# Lipids of human MDA-MB-468 breast cancer cells grown with methionine (positive-ion LC-MS)

MDA-MB-468 is a triple-negative human breast cancer line that, like most cancer lines, is methionine-dependent: it cannot proliferate when methionine in the medium is replaced by its precursor homocysteine. These cells were grown in medium containing 100 µM methionine and harvested before any switch. Lipids were extracted from cell pellets and measured by reversed-phase LC-QTOF mass spectrometry in positive ion mode.

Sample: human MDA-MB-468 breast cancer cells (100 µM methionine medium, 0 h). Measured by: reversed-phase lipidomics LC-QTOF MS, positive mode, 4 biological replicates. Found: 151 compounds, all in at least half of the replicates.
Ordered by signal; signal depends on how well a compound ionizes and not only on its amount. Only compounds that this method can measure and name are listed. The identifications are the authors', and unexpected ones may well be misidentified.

PC 18:1_16:0
PC 32:1
PC 36:2
PC 30:0
PC O-16:0/18:1
PC 34:2
TG 52:2
PC 36:1
TG 54:3
PC P-32:0
TG 50:2
SM 18:1;O2/24:1
TG 50:1
TG 54:2
PC 36:3
PC 38:2
PC P-36:2
TG 52:3
TG 48:1
PC P-34:0
PC 33:1
PC 30:1
PE P-34:1
TG 52:1
PC P-38:5
PC 32:2
TG 56:3
PC O-16:0/20:3
PC 35:2
PC P-36:3
PC 32:3
PC 28:0
PC 38:5
PC P-36:4
TG 48:2
PC P-34:2
PC 36:5
PE P-38:6
TG 60:2
SM 34:1;O2
TG 58:2
PE P-36:5
SM 42:1;O2
SM 40:1;O2
PE 18:0_18:1
TG 46:1
Cer 42:2;O2
PC 40:7
TG 56:2
PC 38:3
PC 32:0
PC 40:6
TG 50:3
PC P-36:5
TG 54:4
PC 38:6
PC 37:2
PC P-38:6
GlcCer 42:2;O2
TG 48:0
DG 34:1
TG 58:3
TG 51:2
SM 18:1;O2/14:0
SM 40:2;O2
Cer 42:1;O2
PC P-40:7
PC 34:3
DG 36:2
PE P-36:1
TG 46:0
PC 33:2
TG 54:1
TG 56:6
TG 53:3
SM 18:1;O2/16:1
TG 56:1
PE P-38:5
TG 56:4
TG 50:0
PS 36:2
PC P-40:8
TG 56:5
GlcCer 42:1;O2
TG 54:5
GalCer 18:1;O2/24:1
TG 49:1
GlcCer 40:1;O2
TG 55:3
TG 52:4
TG 56:7
PE P-40:6
LPC 18:0
PC 40:5
Cholesterol
TG 46:2
PE P-34:2
TG 53:2
TG 49:2
PC P-40:5
PC 37:3
PC 40:1
PE P-36:2
TG 51:1
TG 58:6
TG 18:0_18:2_22:5
PS 38:3
TG 58:8
TG 44:1
TG 48:3
LPC 16:0
PC 35:3
TG 58:4
Cer 40:1;O2
LPC 18:1
TG 54:6
SM 44:2;O2
TG 52:5
LacCer 18:1;O2/24:1
PS 38:4
TG 53:1
TG 52:0
PE P-38:2
PC 38:7
PC P-42:5
PC P-44:5
CE 18:1
PC 40:3
PC 36:4
DG 18:0_20:4
PE P-38:3
TG 51:3
TG 58:5
TG 14:0_14:0_14:0
TG 50:4
PC 40:8
CE 16:1
TG 56:8
PC 42:6
DG 38:5
PC 36:6
PE P-38:1
TG 49:0
PE P-40:4
TG 16:0_18:2_20:5
TG 55:1
TG 60:5
DG 36:3
PC 42:10
PC 42:5
Cer 18:1;O2/23:0

Phosphatidylcholines, including ether and plasmalogen forms, lead the list, followed by triacylglycerols and sphingomyelins. This fits positive-mode electrospray, which favours choline-containing lipids and neutral lipids detected as adducts. Lipids that ionize mainly as anions are underrepresented here.